## Acinetobacter baumannii mqo (Probable malate:quinone oxidoreductase)

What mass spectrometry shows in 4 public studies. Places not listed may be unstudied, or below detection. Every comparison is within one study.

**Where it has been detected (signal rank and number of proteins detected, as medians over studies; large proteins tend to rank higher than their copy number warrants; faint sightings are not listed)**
cultured cells  #270 of 1800 (3 studies, 180 to 490)

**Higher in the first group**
cultured Acinetobacter baumannii multi-drug resistant environmental strain AB472 cells grown in LB broth; lyophilized vs flash-frozen cell pellets before bead-beating: 2.9-fold (n=5)

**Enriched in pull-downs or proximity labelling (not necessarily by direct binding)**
Acinetobacter baumannii ATCC 17978 cultures, streptavidin pull-downs after photoaffinity labelling; 1x MIC photoaffinity probe with UV vs DMSO control without probe: quantified only in 1x probe (n=4)